== Mycobacterium tuberculosis Rv3463 Conserved protein ==

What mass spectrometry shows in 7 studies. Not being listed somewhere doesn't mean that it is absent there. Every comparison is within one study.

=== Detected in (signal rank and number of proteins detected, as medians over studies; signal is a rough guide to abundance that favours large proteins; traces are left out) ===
* cultured cells — no. 720 of 2000 (7 studies, 120 to 1300)

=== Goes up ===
* Mycobacterium tuberculosis H37Rv cultured in Middlebrook 7H9 broth; DETA/NO (20 h) vs untreated: 2.5x (n=3)
* Mycobacterium tuberculosis H37Ra cells grown in 7H9 medium with OADC; corramycin (0.125x MIC, 5 d) vs DMSO: 1.8x (n=4)
* cell lysate of Mycobacterium tuberculosis clinical isolate S169 cultures; acid stress pH 4.5 vs pH 6.5: 1.5x (n=3)
* culture supernatant of Mycobacterium tuberculosis; streptomycin and telaprevir vs streptomycin alone: 1.8x (n=3)